Cupriavidus necator hypA Hydrogenase maturation factor HypA

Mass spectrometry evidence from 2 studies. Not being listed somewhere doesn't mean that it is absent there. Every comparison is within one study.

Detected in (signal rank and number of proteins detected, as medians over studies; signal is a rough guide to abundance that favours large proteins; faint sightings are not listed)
- cultured cells	#830 of 2900 (2 studies, 770 to 900)

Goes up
- Cupriavidus necator H16 strain 2071 autotrophic cultures; 5% CO2 vs 0.05% CO2: 2.6x (n=3)

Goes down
- Cupriavidus necator H16 cells from substrate-limited chemostats; dilution rate 0.25 per h vs 0.05 per h, both fructose-limited: 3.4x (n=4)